Title: Homo sapiens NPM3, Nucleoplasmin-3 [O75607] (entries 1 to 244 of 733)

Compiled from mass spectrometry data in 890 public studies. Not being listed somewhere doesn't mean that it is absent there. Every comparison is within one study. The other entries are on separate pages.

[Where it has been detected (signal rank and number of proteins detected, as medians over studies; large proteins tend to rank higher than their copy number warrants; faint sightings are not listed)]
- PSN1 cells: no. 240 of 8900 (1 study)
- IMR-90 cells: no. 260 of 7500 (1 study)
- HD-MB03 cells: no. 320 of 4300 (2 studies, 310 to 330)
- SCC-25 cells: no. 290 of 3300 (1 study)
- HMC3 cells: no. 480 of 8100 (2 studies, 290 to 660)
- SCaBER cells: no. 440 of 5400 (1 study)
- PLB-985 cells: no. 470 of 5900 (1 study)
- ChiPS4 cells: no. 400 of 3900 (1 study)
- HSC-6 cells: no. 400 of 3200 (1 study)
- Ramos cells: no. 520 of 4500 (5 studies, 380 to 1300)
- pancreatic cancer cells: no. 650 of 7000 (2 studies, 620 to 680)
- pluripotent stem cells: no. 630 of 5600 (1 study)
- NCI-H2030 cells: no. 630 of 5600 (2 studies, 590 to 660)
- Huh7 xenograft tumor (Homo sapiens with Mus musculus): no. 570 of 4400 (1 study)
- HEK293T cells (Homo sapiens with Severe acute respiratory syndrome coronavirus 2): no. 660 of 5200 (1 study)
- SW1463 cells: no. 860 of 8600 (1 study)
- HEK293A cells: no. 620 of 4400 (1 study)
- colon cancer cells: no. 740 of 6100 (1 study)
- prostate tumor orthograft (Homo sapiens with Mus musculus): no. 520 of 3000 (1 study)
- HL-60 cells: no. 650 of 4600 (6 studies, 330 to 4100)
- H460 cells: no. 740 of 4800 (2 studies, 330 to 1200)
- LP-1 cells: no. 980 of 8100 (1 study)
- HT-29 cells: no. 990 of 8300 (4 studies, 730 to 1700)
- iPSC-derived endothelial cells: no. 900 of 6700 (1 study)
- SK-N-BE(2)-C cells: no. 760 of 4700 (1 study)
- QBI-293 cells: no. 930 of 7000 (1 study)
- H4 cells: no. 800 of 5100 (1 study)
- KYSE-270 cells: no. 1000 of 8300 (1 study)
- T-ALL cells: no. 530 of 2100 (1 study)
- EGI-1 cells: no. 880 of 5800 (1 study)
- SK-BR-3 cells: no. 780 of 4500 (2 studies, 370 to 1200)
- hepatocyte-like cells: no. 660 of 3300 (1 study)
- HMy2.C1R cells: no. 1000 of 7700 (1 study)
- LUHMES cells: no. 800 of 4700 (2 studies, 750 to 860)
- OVCAR-3 cells: no. 1000 of 7300 (3 studies, 640 to 2100)
- Jurkat cells: no. 940 of 6200 (17 studies, middle half 580 to 1400)
- CuFi-5 cells: no. 730 of 3700 (1 study)
- SK-MEL-2 cells: no. 970 of 6600 (1 study)
- HCT116 cells: no. 850 of 4900 (33 studies, middle half 560 to 1300)
- 143B cells: no. 820 of 4500 (1 study)
- EBC-1 cells: no. 860 of 5000 (2 studies, 720 to 980)
- induced pluripotent stem cells: no. 1000 of 7300 (18 studies, middle half 630 to 1300)
- hepatic progenitor cells: no. 710 of 3400 (1 study)
- HEK293T cells (Homo sapiens with Human immunodeficiency virus 2): no. 350 of 820 (1 study)
- prostate cancer cells: no. 1100 of 8400 (2 studies, 630 to 1600)
- SIG-M5 cells: no. 960 of 5800 (1 study)
- NLF cells: no. 750 of 3600 (1 study)
- HEK293T cells: no. 920 of 5300 (45 studies, middle half 660 to 1400)
- Huh7 cells: no. 1100 of 7200 (11 studies, middle half 850 to 2100)
- mobilized peripheral blood CD34+ cells: no. 1200 of 8300 (1 study)
- KG-1 cells: no. 990 of 6000 (1 study)
- RD cells: no. 1100 of 7700 (2 studies, 990 to 1300)
- T-REx-293 cells: no. 1100 of 7100 (2 studies, 900 to 1300)
- 1411H cells: no. 590 of 2100 (1 study)
- U937 cells: no. 940 of 5400 (6 studies, 510 to 3600)
- C1R cells: no. 610 of 2200 (1 study)
- HEK293 cells: no. 1000 of 6200 (42 studies, middle half 630 to 1400)
- OPM-2 cells: no. 1200 of 8100 (1 study)
- HGEK-16 gingival keratinocytes (Homo sapiens with Aggregatibacter aphrophilus with Aggregatibacter actinomycetemcomitans): no. 770 of 3300 (1 study)
- A549-ACE2 cells: no. 1000 of 5700 (3 studies, 980 to 3700)
- BT-474 cells: no. 1200 of 8000 (2 studies, 800 to 1600)
- neural stem cells: no. 1200 of 8400 (2 studies, 630 to 1800)
- U2OS cells: no. 980 of 5200 (16 studies, middle half 830 to 1500)
- teratoma: no. 790 of 3400 (1 study)
- A549-ACE2 cells (Homo sapiens with Severe acute respiratory syndrome coronavirus 2): no. 1000 of 5700 (3 studies, 1000 to 3700)
- HAP1 cells: no. 1100 of 7000 (11 studies, middle half 1000 to 2200)
- HEL92.1.7 cells: no. 1000 of 5800 (1 study)
- HEK293T cells (Homo sapiens with Human immunodeficiency virus 1): no. 390 of 800 (1 study)
- A549 cells (Homo sapiens with Influenza B virus): no. 1000 of 5300 (1 study)
- BE(2)-C cells: no. 1000 of 5400 (2 studies, 780 to 1300)
- induced hepatocytes: no. 1100 of 5900 (1 study)
- umbilical vein endothelial cells: no. 850 of 3600 (4 studies, 500 to 1500)
- KG-1a cells: no. 1100 of 6000 (1 study)
- jejunal enteroids: no. 1200 of 6700 (1 study)
- JeKo-1 cells: no. 1000 of 5500 (1 study)
- MEG-01 cells: no. 1200 of 7300 (2 studies, 500 to 1900)
- A549-ACE2 cells (Homo sapiens with Severe acute respiratory syndrome-related coronavirus): no. 1100 of 5700 (1 study)
- glioblastoma cells: no. 1200 of 7200 (3 studies, 1000 to 4700)
- keratinocytes: no. 940 of 4200 (5 studies, 750 to 2000)
- IMR-32 cells: no. 820 of 3200 (1 study)
- MCF10A cells: no. 1200 of 6300 (7 studies, 870 to 2400)
- Mono-Mac-6 cells: no. 1100 of 6000 (1 study)
- SK-MEL-239 cells: no. 1000 of 4700 (1 study)
- Flp-In T-REx 293 cells: no. 1300 of 8300 (1 study)
- H1975 cells: no. 810 of 3000 (1 study)
- MM.1S cells: no. 1100 of 5600 (8 studies, middle half 790 to 2100)
- head and neck squamous cell carcinoma tumor: no. 1400 of 9200 (1 study)
- HepG2 cells: no. 1200 of 7000 (16 studies, middle half 1000 to 1900)
- lymphoma cell lines: no. 1400 of 9100 (1 study)
- H9 embryonic stem cells: no. 1000 of 4600 (1 study)
- Huh-7 Lunet cells: no. 780 of 2700 (1 study)
- HGEK-16 gingival keratinocytes (Homo sapiens with Aggregatibacter actinomycetemcomitans): no. 870 of 3300 (1 study)
- H1299 cells: no. 1300 of 7300 (3 studies, 910 to 5000)
- WPMY-1 cells: no. 840 of 3100 (1 study)
- embryonic stem cells: no. 1300 of 7100 (6 studies, 550 to 4300)
- Panc-1 cells: no. 1200 of 5900 (7 studies, 740 to 1900)
- KM12 cells: no. 1300 of 6700 (1 study)
- skin tumor: no. 1200 of 6500 (1 study)
- MOLM-13 cells: no. 1100 of 4800 (4 studies, 610 to 2000)
- HEL cells: no. 1200 of 5500 (1 study)
- ME-1 cells: no. 1200 of 5800 (1 study)
- H4 neuroglioma cells: no. 930 of 3500 (1 study)
- iPSC-derived cardiac cells: no. 1300 of 6800 (1 study)
- trophectoderm-like cells: no. 1500 of 8600 (1 study)
- PL-21 cells: no. 1200 of 5700 (1 study)
- HGEK-16 gingival keratinocytes: no. 890 of 3100 (1 study)
- RT-112 cells: no. 810 of 2600 (2 studies, 180 to 1400)
- OV81.2 cells: no. 1400 of 7200 (1 study)
- leukemic stem/progenitor cells: no. 1500 of 7800 (1 study)
- A375 cells: no. 1300 of 5900 (14 studies, middle half 1000 to 2300)
- MIA PaCa-2 cells: no. 1200 of 5200 (11 studies, middle half 890 to 2100)
- OV231 cells: no. 1400 of 7200 (1 study)
- LPS141 cells: no. 1400 of 6600 (1 study)
- OCI-AML2 cells: no. 1200 of 5200 (2 studies, 1100 to 1300)
- UT-7 cells: no. 1300 of 5900 (1 study)
- T47D cells: no. 1200 of 4700 (4 studies, 800 to 3100)
- AC16 cells: no. 1400 of 6500 (2 studies, 1100 to 1700)
- Huh7 cells (Homo sapiens with Dengue virus): no. 720 of 1800 (1 study)
- HGEK-16 gingival keratinocytes (Homo sapiens with Aggregatibacter aphrophilus): no. 970 of 3300 (1 study)
- 2102Ep cells: no. 960 of 3200 (1 study)
- SW620 cells: no. 1400 of 6500 (5 studies, 240 to 3100)
- C3A cells: no. 1000 of 3400 (1 study)
- SEM cells: no. 1600 of 8100 (1 study)
- LS174T cells: no. 1300 of 6000 (1 study)
- VL-17A cells: no. 1400 of 6100 (1 study)
- A375R cells: no. 1300 of 5600 (1 study)
- SKM-1 cells: no. 1400 of 6000 (1 study)
- AMO-1 cells: no. 1100 of 3900 (2 studies, 1000 to 1200)
- MDA-MB-436 cells: no. 710 of 1600 (1 study)
- epidermis of skin equivalent: no. 1100 of 3700 (1 study)
- Patu-T cells: no. 930 of 2800 (1 study)
- MNT-1 cells: no. 1400 of 5800 (2 studies, 1300 to 1500)
- NCI-H292 cells: no. 1400 of 6000 (1 study)
- NCI-H929 cells: no. 1600 of 8500 (1 study)
- iPS cells: no. 1100 of 3800 (4 studies, 630 to 1300)
- iPSC-derived cardiomyocytes: no. 1400 of 6400 (4 studies, 560 to 3400)
- OCI-AML5 cells: no. 1400 of 5900 (1 study)
- MM6 cells: no. 1400 of 5900 (1 study)
- Huh1 cells: no. 1400 of 5900 (2 studies, 870 to 1900)
- MO3.13 cells: no. 1000 of 3200 (1 study)
- A431/CCKBR cells: no. 1100 of 3500 (1 study)
- HMEC-1 cells: no. 1100 of 3300 (1 study)
- OCI-AML3 cells: no. 1200 of 4300 (3 studies, 860 to 1400)
- MV4-11 cells: no. 1500 of 6300 (6 studies, 930 to 4300)
- A2780 cells: no. 1500 of 6100 (4 studies, 1000 to 2200)
- Panc 10.05 cells: no. 1400 of 5500 (1 study)
- OMM2.5 cells: no. 1100 of 3400 (1 study)
- NB4 cells: no. 1300 of 4900 (2 studies, 1100 to 1600)
- VM-Cub-1 cells: no. 920 of 2400 (1 study)
- A549 cells: no. 1500 of 6300 (27 studies, middle half 840 to 3200)
- MelJuSo cells: no. 1300 of 5000 (2 studies, 890 to 1800)
- T24 cells: no. 1300 of 4400 (4 studies, 200 to 2100)
- K562 cells: no. 1500 of 6100 (21 studies, middle half 860 to 2100)
- gingival fibroblasts (Homo sapiens with Human alphaherpesvirus 1): no. 1400 of 5200 (1 study)
- Huh7 cells (Homo sapiens with Poliovirus): no. 820 of 1800 (1 study)
- PANC-1 and stellate cell co-culture: no. 910 of 2200 (1 study)
- iPSC-derived cardiomyocyte differentiation culture: no. 1300 of 4400 (1 study)
- Kasumi-1 cells: no. 1300 of 4500 (3 studies, 600 to 1400)
- ERα-CALUX cells: no. 1300 of 4700 (1 study)
- 22Rv1 cells: no. 1400 of 5100 (9 studies, middle half 1300 to 2600)
- HUVEC: no. 1700 of 7500 (4 studies, 1000 to 3500)
- JJN-3 cells: no. 1800 of 8400 (1 study)
- Caki-1 cells: no. 960 of 2300 (2 studies, 370 to 1500)
- LM3 cells: no. 1500 of 5300 (1 study)
- SK-HEP-1 cells: no. 1200 of 3600 (1 study)
- EOL-1 cells: no. 1500 of 5900 (1 study)
- OVSAHO cells: no. 1400 of 5000 (1 study)
- naive pluripotent stem cells: no. 1300 of 4300 (1 study)
- pancreatic duct-like organoids: no. 1400 of 5000 (2 studies, 48 to 2800)
- MKN cells: no. 960 of 2200 (1 study)
- RKO cells: no. 1300 of 4200 (7 studies, 520 to 2600)
- adipose-derived stem cells: no. 1100 of 3100 (1 study)
- MCF-7 cells: no. 1400 of 5000 (25 studies, middle half 1000 to 1900)
- MD55A3 cells: no. 1800 of 7700 (1 study)
- lentoid bodies: no. 1900 of 8700 (1 study)
- RH36 cells: no. 1300 of 4300 (1 study)
- Huh7 cells (Homo sapiens with Zika virus): no. 880 of 1800 (1 study)
- HEK293 Flp-In cells: no. 1900 of 8400 (1 study)
- OE33 cells: no. 1400 of 4600 (2 studies, 1400 to 1500)
- RPMI-8226 cells: no. 1600 of 6200 (2 studies, 970 to 2300)
- epithelial cells: no. 1100 of 2900 (1 study)
- A1847 cells: no. 1400 of 4400 (1 study)
- IGROV1 cells: no. 1500 of 5200 (1 study)
- BEAS-2B cells: no. 1500 of 5100 (2 studies, 500 to 2500)
- CD34+ bone marrow cells: no. 1300 of 4100 (1 study)
- bone marrow mesenchymal progenitor cells: no. 1200 of 3500 (1 study)
- SD-1 cells: no. 1600 of 5700 (1 study)
- dermal fibroblasts: no. 1700 of 6100 (4 studies, 1200 to 2900)
- N/TERT keratinocytes: no. 1500 of 4700 (1 study)
- BT40 cells: no. 1500 of 4600 (1 study)
- intracellular in epithelial cells (Pseudomonas aeruginosa with Homo sapiens): no. 1400 of 4200 (1 study)
- RPE1 cells: no. 1300 of 3800 (4 studies, 1200 to 2800)
- SU-DIPGXIII cells: no. 1100 of 2600 (1 study)
- HPDE cells: no. 1100 of 2500 (1 study)
- colon organoids: no. 1500 of 4800 (2 studies, 1200 to 1900)
- SUIT-2 cells: no. 1000 of 2100 (1 study)
- SK-N-BE(2) cells (Homo sapiens with Human alphaherpesvirus 3): no. 1600 of 5600 (1 study)
- NCI-H1650 cells: no. 1300 of 3300 (1 study)
- SUIT-2.028 cells: no. 910 of 1700 (1 study)
- DU145 cells: no. 1700 of 6200 (2 studies, 1300 to 2100)
- iPSC-derived midbrain progenitor cells: no. 1800 of 6700 (1 study)
- SK-OV-3 cells: no. 1500 of 4800 (1 study)
- gastric cancer cell lines: no. 1900 of 7500 (1 study)
- JSQ-3 cells: no. 1300 of 3300 (1 study)
- N/TERT-1 keratinocytes: no. 1900 of 6900 (1 study)
- DLD-1 cells: no. 1400 of 3800 (9 studies, middle half 740 to 1500)
- RCC4 cells: no. 1800 of 6300 (1 study)
- HUVEC-CS cells: no. 1700 of 5900 (1 study)
- skin organoid epidermis: no. 1900 of 7100 (1 study)
- OECM-1 cells: no. 1900 of 6700 (1 study)
- HaCaT cells: no. 1400 of 3900 (7 studies, 430 to 3500)
- hTERT RPE-1 cells: no. 1900 of 7100 (3 studies, 1100 to 3500)
- cultured cancer cells: no. 2100 of 8300 (1 study)
- JHOC-5 cells: no. 1900 of 6900 (2 studies, 990 to 2800)
- NUGC cells: no. 1100 of 2200 (1 study)
- ES-2 cells: no. 1600 of 4800 (1 study)
- trophoblast stem cells: no. 1700 of 5200 (2 studies, 1600 to 1700)
- 2-cell embryo: no. 1800 of 6100 (1 study)
- A431 cells: no. 1800 of 6200 (4 studies, 410 to 2600)
- HT-1080 cells: no. 1900 of 6600 (4 studies, 1300 to 2400)
- BxPC-3 cells: no. 1400 of 3300 (3 studies, 1400 to 1500)
- Expi293F cells: no. 1400 of 3400 (1 study)
- U1 cells (Homo sapiens with Human immunodeficiency virus 1): no. 1900 of 6400 (1 study)
- UM-UC-3 cells: no. 1500 of 4100 (2 studies)
- 293T cells: no. 1800 of 5400 (2 studies, 1100 to 2400)
- blastocyst: no. 1800 of 5800 (1 study)
- bone marrow stromal stem cells: no. 1500 of 3700 (1 study)
- 451Lu cells: no. 1500 of 4000 (1 study)
- PEER cells: no. 1400 of 3400 (1 study)
- bronchial epithelial cells: no. 1500 of 3600 (2 studies, 780 to 2200)
- BT12 cells: no. 1200 of 2400 (1 study)
- LS1034 cells: no. 2200 of 7900 (1 study)
- SQ20B cells: no. 1400 of 3200 (1 study)
- SK-N-BE(2) cells: no. 2000 of 6600 (2 studies, 1700 to 2400)
- AsPC-1 cells: no. 1600 of 4000 (3 studies, 1200 to 2600)
- coronary artery endothelial cells: no. 1700 of 4700 (3 studies, 1300 to 2200)
- SUM159PT cells: no. 2000 of 6400 (2 studies, 900 to 3100)
- HBEC3-KT cells: no. 1700 of 4600 (1 study)
- SW480 cells: no. 2000 of 6500 (9 studies, middle half 1200 to 2900)
- SW48 cells: no. 1500 of 3400 (1 study)
- SaOS-2 cells: no. 1900 of 5400 (2 studies, 1600 to 2100)
- RS4;11 cells: no. 2000 of 5800 (1 study)
- LNCaP cells: no. 1800 of 5000 (8 studies, middle half 1200 to 2300)
- H441 cells: no. 2300 of 7700 (2 studies, 1200 to 3300)